## Streptomyces coelicolor SCO6660 (Glucose-6-phosphate dehydrogenase assembly protein OpcA)

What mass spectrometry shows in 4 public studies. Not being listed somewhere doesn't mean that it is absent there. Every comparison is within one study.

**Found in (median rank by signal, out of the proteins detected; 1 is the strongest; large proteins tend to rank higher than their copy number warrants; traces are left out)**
* cultured cells  no. 590 of 1900 (4 studies, 240 to 890)

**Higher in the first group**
* strain 8H1B vs wild type [Streptomyces coelicolor colonies grown on SFM agar]: 2-fold (n=3)
* strain 9H1A vs wild type [Streptomyces coelicolor colonies grown on SFM agar]: 2.3-fold (n=3)
* strain 9H1B vs wild type [Streptomyces coelicolor colonies grown on SFM agar]: 1.8-fold (n=3)
* atrA overexpression vs empty vector, both in scbA deletion strain, 27 h [Streptomyces coelicolor A3(2) scbA deletion strains grown on solid 79NG medium]: 1.8-fold (n=3)

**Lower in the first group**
* M1152 vs M145 at 33 h after inoculation [mycelium of Streptomyces coelicolor M1152 from batch fermentations vs mycelium of Streptomyces coelicolor M145 from batch fermentations]: 1.6-fold (n=3)